Title: Homo sapiens cDNA FLJ14622 fis, clone NT2RP2000147, highly similar to Adaptor-related protein complex 1 mu-1 subunit (B3KNH5)

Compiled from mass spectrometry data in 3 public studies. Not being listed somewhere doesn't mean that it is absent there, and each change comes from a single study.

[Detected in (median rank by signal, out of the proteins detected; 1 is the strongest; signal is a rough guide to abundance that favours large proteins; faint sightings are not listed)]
- gingival fibroblasts (Homo sapiens with Human alphaherpesvirus 1) | rank 1200 of 5200 (1 study)
- AML cells | rank 2800 of 5700 (1 study)
- breast | rank 4500 of 7300 (1 study)